UBE2V2, Ubiquitin-conjugating enzyme E2 variant 2, Homo sapiens (entries 1 to 276 of 829)

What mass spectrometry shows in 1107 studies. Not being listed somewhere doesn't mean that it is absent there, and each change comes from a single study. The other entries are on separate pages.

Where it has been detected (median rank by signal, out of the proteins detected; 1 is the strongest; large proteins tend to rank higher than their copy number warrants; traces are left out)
• VL-17A cells  no. 170 of 6100 (1 study)
• KCNR cells  no. 210 of 8700 (1 study)
• bone marrow reticulocytes  no. 100 of 1700 (1 study)
• MAST109 cells  no. 250 of 8700 (1 study)
• Mast97 cells  no. 260 of 8700 (1 study)
• reticulocytes  no. 97 of 1200 (1 study)
• NCI-H660 cells  no. 290 of 9500 (1 study)
• motor cortex  no. 170 of 3000 (1 study)
• KBM-7 cells  no. 260 of 7500 (1 study)
• HCC1937 cells  no. 200 of 4100 (1 study)
• pluripotent stem cells  no. 240 of 5600 (1 study)
• 2-cell embryo  no. 280 of 6100 (1 study)
• H1299 cells  no. 320 of 7300 (3 studies, 220 to 1600)
• germinal vesicle oocytes  no. 300 of 6000 (1 study)
• OPM-2 cells  no. 370 of 8100 (1 study)
• iPSC-derived dopaminergic neurons  no. 390 of 8800 (1 study)
• substantia nigra  no. 300 of 4800 (3 studies, 250 to 650)
• LP-1 cells  no. 420 of 8100 (1 study)
• iPSC-derived midbrain progenitor cells  no. 380 of 6700 (1 study)
• HEK293 Flp-In cells  no. 430 of 8400 (1 study)
• SK-N-BE(2)-C cells  no. 340 of 4700 (1 study)
• CD4+ CAR-T cells  no. 350 of 5100 (1 study)
• HMy2.C1R cells  no. 460 of 7700 (1 study)
• teratoma  no. 310 of 3400 (1 study)
• stratum corneum  no. 330 of 3500 (1 study)
• colon cancer cells  no. 440 of 6100 (1 study)
• colorectal adenoma  no. 400 of 5200 (2 studies, 310 to 500)
• HCT-15 cells  no. 440 of 5900 (2 studies, 330 to 540)
• A375R cells  no. 430 of 5600 (1 study)
• Merkel cell carcinoma xenograft tumor (Homo sapiens with Mus musculus)  no. 590 of 11000 (1 study)
• amygdala  no. 250 of 1700 (1 study)
• H441 cells  no. 540 of 7700 (2 studies, 510 to 560)
• EBC-1 cells  no. 440 of 5000 (2 studies, 410 to 470)
• medulloblastoma tumor  no. 580 of 8300 (1 study)
• BEAS-2B cells  no. 330 of 2500 (3 studies, 230 to 830)
• SH-SY5Y cells  no. 560 of 7100 (13 studies, middle half 290 to 1100)
• blastocyst  no. 510 of 5800 (1 study)
• OVCAR-8 cells  no. 520 of 6000 (3 studies, 360 to 3400)
• colon goblet cells  no. 560 of 6800 (1 study)
• LGG275 astrocytoma cells  no. 500 of 5300 (1 study)
• aortic smooth muscle cells  no. 510 of 5300 (1 study)
• MEG-01 cells  no. 600 of 7300 (2 studies, 480 to 720)
• striatum  no. 200 of 840 (1 study)
• Flp-In 293 cells  no. 620 of 7700 (1 study)
• DU145 cells  no. 570 of 6200 (2 studies, 300 to 830)
• OECM-1 cells  no. 590 of 6700 (1 study)
• brain  no. 500 of 4700 (5 studies, 260 to 780)
• subplate  no. 210 of 830 (1 study)
• DAOY cells  no. 560 of 5900 (2 studies, 480 to 650)
• brain organoids (Homo sapiens with Oropouche virus)  no. 530 of 5200 (1 study)
• colon submucosa/wall  no. 400 of 3000 (1 study)
• dorsolateral prefrontal cortex  no. 390 of 2800 (1 study)
• Ramos cells  no. 550 of 5500 (4 studies, 310 to 830)
• LX-2 cells  no. 650 of 7300 (2 studies, 220 to 1100)
• liver metastasis  no. 640 of 7000 (1 study)
• LNCaP cells  no. 590 of 6000 (5 studies, 130 to 1200)
• BE(2)-C cells  no. 560 of 5400 (2 studies, 550 to 580)
• EGI-1 cells  no. 590 of 5800 (1 study)
• uterine fluid  no. 380 of 2400 (1 study)
• myocardium  no. 600 of 6000 (1 study)
• A2780 cells  no. 610 of 6100 (4 studies, 370 to 810)
• Huh7 xenograft tumor (Homo sapiens with Mus musculus)  no. 520 of 4400 (1 study)
• QBI-293 cells  no. 660 of 7000 (1 study)
• spinal cord  no. 220 of 820 (1 study)
• medulla oblongata  no. 430 of 2900 (1 study)
• neurons  no. 600 of 5800 (1 study)
• neural stem cells  no. 730 of 8400 (2 studies, 510 to 950)
• IMR-32 cells  no. 450 of 3200 (1 study)
• leukemic stem/progenitor cells  no. 710 of 7800 (1 study)
• MDA-MB-415 cells  no. 510 of 4000 (1 study)
• dorsal subventricular zone  no. 220 of 770 (1 study)
• AC16 cells  no. 650 of 6500 (2 studies, 290 to 1000)
• red blood cells  no. 230 of 800 (4 studies, 71 to 410)
• lateral ganglionic eminence  no. 230 of 770 (1 study)
• skeletal muscle organoids  no. 250 of 920 (1 study)
• cerebellar white matter  no. 250 of 890 (1 study)
• KURAMOCHI cells  no. 590 of 5100 (1 study)
• medial ganglionic eminence  no. 230 of 760 (1 study)
• LPS141 cells  no. 680 of 6600 (1 study)
• BLM cells  no. 740 of 7700 (1 study)
• frontal lobe  no. 460 of 3000 (1 study)
• WM-266-4 cells  no. 420 of 2500 (1 study)
• mobilized peripheral blood CD34+ cells  no. 780 of 8300 (1 study)
• prefrontal cortex  no. 610 of 5100 (2 studies, 200 to 1000)
• oral squamous cell carcinoma  no. 580 of 4600 (1 study)
• transplanted colon organoids  no. 600 of 4700 (1 study)
• WaGa cells (Homo sapiens with Merkel cell polyomavirus)  no. 570 of 4200 (1 study)
• H460 cells  no. 620 of 4800 (2 studies, 240 to 1000)
• colorectal tumor  no. 710 of 6100 (3 studies, 470 to 4000)
• high-grade glioma  no. 530 of 3500 (2 studies, 420 to 650)
• HPAF-II cells  no. 530 of 3400 (2 studies, 260 to 800)
• MD55A3 cells  no. 800 of 7700 (1 study)
• kidney organoids  no. 570 of 3800 (2 studies, 320 to 820)
• jejunal enteroids  no. 760 of 6700 (1 study)
• HEL cells  no. 690 of 5500 (1 study)
• neuroblastoma cells  no. 370 of 1600 (3 studies, 320 to 750)
• cerebellar cortex  no. 310 of 1100 (2 studies, 250 to 370)
• NIH:OVCAR-3 cells  no. 650 of 4900 (1 study)
• ES-2 cells  no. 640 of 4800 (1 study)
• BT40 cells  no. 640 of 4600 (1 study)
• HAP1 cells  no. 790 of 7000 (9 studies, middle half 320 to 1800)
• K562 cells  no. 750 of 6200 (20 studies, middle half 480 to 1700)
• HEK293A cells  no. 630 of 4400 (1 study)
• pancreatic ductal adenocarcinoma xenograft (Homo sapiens with Mus musculus)  no. 510 of 2800 (1 study)
• glioma stem cells  no. 900 of 8500 (2 studies, 470 to 1300)
• RPMI-8226 cells  no. 780 of 6200 (2 studies, 380 to 1200)
• neural progenitor cells  no. 800 of 6500 (4 studies, 390 to 1100)
• ChiPS4 cells  no. 620 of 3900 (1 study)
• hippocampus  no. 650 of 4200 (3 studies, 580 to 1000)
• melanoma  no. 860 of 7300 (3 studies, 460 to 5100)
• colon organoids  no. 880 of 7500 (1 study)
• bone marrow mesenchymal progenitor cells  no. 600 of 3500 (1 study)
• temporal lobe  no. 630 of 3800 (1 study)
• PeTa cells  no. 620 of 3700 (1 study)
• parietal cortex  no. 630 of 3700 (1 study)
• lung airway cells  no. 400 of 1500 (1 study)
• cerebral organoids  no. 790 of 5700 (8 studies, middle half 670 to 1300)
• frontal cortex  no. 650 of 3900 (4 studies, 570 to 1900)
• CaOV3 cells  no. 740 of 5000 (1 study)
• melanoma tumor  no. 550 of 2700 (1 study)
• JHOC-5 cells  no. 870 of 6900 (2 studies, 740 to 1000)
• KMS-34 cells  no. 720 of 4700 (1 study)
• pheochromocytoma cells  no. 640 of 3600 (1 study)
• iPSC-derived midbrain dopaminergic neurons  no. 870 of 6800 (2 studies, 220 to 1500)
• Ewing sarcoma cells  no. 910 of 7300 (1 study)
• SW620 cells  no. 760 of 5000 (4 studies, 500 to 1300)
• tonsil  no. 640 of 3600 (2 studies, 570 to 710)
• luminal progenitor cells  no. 820 of 5800 (1 study)
• SEM cells  no. 970 of 8100 (1 study)
• low-grade serous ovarian carcinoma cell lines  no. 800 of 5500 (1 study)
• articular chondrocytes  no. 930 of 7200 (1 study)
• Jurkat cells  no. 830 of 5600 (19 studies, middle half 540 to 1100)
• double-positive cells  no. 840 of 5800 (1 study)
• medulloblastoma  no. 970 of 7700 (2 studies, 560 to 1400)
• NT2 cells  no. 870 of 6100 (2 studies, 250 to 1500)
• CD3+ T cells  no. 620 of 3100 (1 study)
• outer annulus fibrosus  no. 440 of 1500 (1 study)
• liver endothelial cells  no. 1000 of 8400 (1 study)
• HEK293T cells (Homo sapiens with Human immunodeficiency virus 2)  no. 320 of 810 (1 study)
• peripheral blood mononuclear cells  no. 890 of 6300 (3 studies, 420 to 3400)
• meibomian gland carcinoma cells  no. 690 of 3800 (1 study)
• MV4-11 cells  no. 900 of 6300 (6 studies, 330 to 2200)
• HD-MB03 cells  no. 750 of 4300 (2 studies, 470 to 1000)
• cholangiocytes  no. 990 of 7500 (1 study)
• cortical neurons  no. 530 of 2200 (1 study)
• PSN1 cells  no. 1100 of 8900 (1 study)
• kidney endothelial cells  no. 1100 of 8500 (1 study)
• prostate  no. 790 of 4700 (2 studies, 550 to 1000)
• Ishikawa cells  no. 960 of 6800 (1 study)
• SW480 cells  no. 940 of 6500 (7 studies, 650 to 2400)
• SK-MEL-239 cells  no. 800 of 4700 (1 study)
• A1847 cells  no. 780 of 4400 (1 study)
• brain endothelial cells  no. 1100 of 8500 (1 study)
• MKL-1 cells (Homo sapiens with Merkel cell polyomavirus)  no. 740 of 3900 (1 study)
• seminal vesicle  no. 500 of 1800 (1 study)
• adrenal gland  no. 940 of 6300 (3 studies, 920 to 3600)
• HPNE cells  no. 840 of 4900 (1 study)
• AMO-1 cells  no. 750 of 3900 (2 studies, 440 to 1100)
• HGEK-16 gingival keratinocytes (Homo sapiens with Aggregatibacter actinomycetemcomitans)  no. 690 of 3300 (1 study)
• blood  no. 700 of 3400 (1 study)
• T cells  no. 730 of 3700 (4 studies, 180 to 3000)
• ERα-CALUX cells  no. 820 of 4700 (1 study)
• interventricular septum  no. 880 of 5400 (1 study)
• BT-549 cells  no. 920 of 5900 (4 studies, 440 to 2400)
• CD34+ hematopoietic stem/progenitor cells  no. 1000 of 7000 (1 study)
• patient-derived glioblastoma cells  no. 770 of 4100 (1 study)
• RKO cells  no. 880 of 5200 (7 studies, 690 to 3700)
• occipital cortex  no. 750 of 3800 (1 study)
• SK-MEL-147 cells  no. 1100 of 8000 (1 study)
• esophagus  no. 830 of 4600 (4 studies, 420 to 1500)
• endometrium  no. 770 of 4000 (1 study)
• MM.1S cells  no. 920 of 5600 (8 studies, middle half 620 to 2000)
• SU-DIPGXIII cells  no. 630 of 2600 (1 study)
• lymphoma cell lines  no. 1200 of 9100 (1 study)
• differentiated SH-SY5Y cells  no. 450 of 1300 (1 study)
• cardiac endothelial cells  no. 1100 of 8400 (1 study)
• HEK293T cells  no. 910 of 5300 (44 studies, middle half 590 to 1900)
• HEK293T cells (Homo sapiens with Human immunodeficiency virus 1)  no. 380 of 890 (1 study)
• lung endothelial cells  no. 1200 of 8500 (1 study)
• type 1 skeletal muscle fibers  no. 540 of 1900 (1 study)
• low-density neutrophils  no. 720 of 3200 (1 study)
• hematopoietic stem cells  no. 750 of 3500 (1 study)
• LS174T cells  no. 750 of 3500 (1 study)
• olfactory bulb  no. 710 of 3000 (2 studies, 530 to 880)
• skeletal muscle  no. 600 of 2200 (13 studies, middle half 530 to 800)
• ovarian tumor  no. 1100 of 7300 (3 studies, 600 to 2100)
• H4 neuroglioma cells  no. 760 of 3500 (1 study)
• aortic valve  no. 810 of 3800 (1 study)
• lung adenocarcinoma cells  no. 1100 of 7100 (2 studies, 640 to 1600)
• blood serum  no. 480 of 1300 (1 study)
• glioblastoma tumor  no. 740 of 3100 (1 study)
• white matter  no. 740 of 3100 (4 studies, 310 to 860)
• skin fibroblasts  no. 880 of 4400 (5 studies, 700 to 1700)
• sputum  no. 570 of 1800 (3 studies, 200 to 880)
• blood outgrowth endothelial cells  no. 1200 of 8300 (1 study)
• appendix  no. 600 of 2000 (1 study)
• Huh7 cells  no. 1100 of 7300 (10 studies, middle half 790 to 2500)
• iPSC-derived cardiomyocytes  no. 1100 of 6500 (3 studies, 540 to 2400)
• OV81.2 cells  no. 1100 of 7200 (1 study)
• thymus  no. 750 of 3100 (1 study)
• epidermis  no. 700 of 2600 (1 study)
• trophectoderm-like cells  no. 1300 of 8600 (1 study)
• OCI-AML3 cells  no. 900 of 4300 (3 studies, 360 to 2400)
• 92-1 cells  no. 740 of 2900 (1 study)
• HGEK-16 gingival keratinocytes (Homo sapiens with Aggregatibacter aphrophilus)  no. 790 of 3300 (1 study)
• soleus muscle  no. 820 of 3600 (1 study)
• skeletal muscle fibers  no. 610 of 2000 (4 studies, 310 to 920)
• conventional CD4+ T cells  no. 750 of 3000 (1 study)
• neutrophils  no. 740 of 2900 (5 studies, 460 to 1300)
• H1944 cells  no. 710 of 2700 (1 study)
• AML cells  no. 1100 of 6000 (3 studies, 430 to 3100)
• endothelial colony forming cells  no. 1300 of 8300 (1 study)
• MOLT-4 cells  no. 1000 of 5600 (2 studies, 810 to 1300)
• type 2 skeletal muscle fibers  no. 610 of 1900 (1 study)
• pluripotent stem cell-derived neurons  no. 900 of 4100 (1 study)
• cerebral cortex  no. 960 of 4600 (6 studies, 300 to 1600)
• B-ALL cells  no. 610 of 1800 (1 study)
• SK-MEL-2 cells  no. 1200 of 6600 (1 study)
• left atrium  no. 1000 of 5300 (1 study)
• Panc-1 cells  no. 1100 of 5900 (7 studies, 800 to 3300)
• MCF7 cells  no. 970 of 4600 (29 studies, middle half 600 to 1700)
• A549 cells  no. 1200 of 6500 (24 studies, middle half 720 to 3000)
• SK-N-BE(2) cells  no. 1200 of 6600 (2 studies, 490 to 1800)
• SW48 cells  no. 840 of 3400 (1 study)
• A375 cells  no. 1100 of 5900 (12 studies, middle half 720 to 2400)
• LUHMES cells  no. 1000 of 4700 (2 studies, 430 to 1600)
• entorhinal cortex  no. 1000 of 4800 (1 study)
• regulatory T cells  no. 810 of 3100 (1 study)
• Expi293F cells  no. 860 of 3400 (1 study)
• HGEK-16 gingival keratinocytes (Homo sapiens with Aggregatibacter aphrophilus with Aggregatibacter actinomycetemcomitans)  no. 850 of 3300 (1 study)
• astrocytes  no. 930 of 4000 (3 studies, 580 to 3600)
• THP-1 cells (Homo sapiens with Semliki Forest virus)  no. 1000 of 4900 (1 study)
• jejunal mucosa  no. 1200 of 6400 (1 study)
• SK-OV-3 cells  no. 820 of 2900 (5 studies, 350 to 2100)
• pancreas  no. 1200 of 6200 (3 studies, 590 to 2400)
• HEK293 cells  no. 1200 of 6000 (44 studies, middle half 500 to 2200)
• saliva  no. 460 of 900 (1 study)
• imBMEP-A cells  no. 910 of 3500 (1 study)
• PANC-1 and stellate cell co-culture  no. 720 of 2200 (1 study)
• T47D cells  no. 1100 of 4800 (7 studies, 180 to 3100)
• HGEK-16 gingival keratinocytes  no. 860 of 3100 (1 study)
• HL-60 cells  no. 1200 of 5500 (4 studies, 880 to 3900)
• MO3.13 cells  no. 790 of 2600 (2 studies, 490 to 1100)
• RPE1 cells  no. 870 of 3000 (3 studies, 480 to 870)
• Capan-2 cells  no. 1100 of 4900 (1 study)
• SeAx cells  no. 930 of 3500 (1 study)
• HCT116 cells  no. 1200 of 5600 (28 studies, middle half 800 to 2200)
• Huh1 cells  no. 1200 of 5900 (2 studies, 890 to 1500)
• jejunal enterocytes  no. 1200 of 6200 (1 study)
• UMRC-2 cells  no. 780 of 2400 (1 study)
• GP2d cells  no. 1300 of 6200 (1 study)
• THP-1 cells  no. 1100 of 4800 (17 studies, middle half 590 to 1700)
• brainstem  no. 1000 of 4000 (1 study)
• adipose-derived stem cells  no. 890 of 3100 (1 study)
• breast cell lines  no. 780 of 2300 (1 study)
• HT-29 cells  no. 1400 of 7100 (6 studies, 560 to 3000)
• iPSC-derived neurons  no. 1300 of 6900 (5 studies, 380 to 4100)
• myotubes  no. 950 of 3500 (2 studies, 650 to 1300)
• HUVEC-CS cells  no. 1200 of 5900 (1 study)
• head and neck squamous cell carcinoma tumor  no. 1600 of 9200 (1 study)
• NCI-H1975 cells  no. 1400 of 7900 (1 study)
• ovary  no. 980 of 3600 (2 studies, 670 to 1300)
• cortical plate  no. 830 of 2600 (1 study)
• anterior lens capsule  no. 1200 of 5500 (1 study)
• T-REx-293 cells  no. 1400 of 7100 (2 studies, 700 to 2100)
• IMR-90 cells  no. 1400 of 7500 (1 study)
• bladder cancer cell lines  no. 1200 of 4900 (1 study)
• A431 cells  no. 1300 of 6200 (4 studies, 640 to 5600)
• iPSC-derived astrocytes (Homo sapiens with JC polyomavirus)  no. 1400 of 7600 (1 study)
• SiHa cells (Homo sapiens with Human papillomavirus type 16)  no. 1100 of 3900 (1 study)
• mesenchymal stem cells  no. 1400 of 6900 (2 studies, 930 to 1900)
• MRC-5 cells  no. 1200 of 4700 (2 studies, 460 to 1900)
• HK-2 cells  no. 1200 of 4600 (2 studies, 190 to 2100)
• placenta  no. 870 of 2500 (1 study)
• telencephalic organoids  no. 1300 of 5900 (1 study)
• IGROV1 cells  no. 1200 of 5200 (1 study)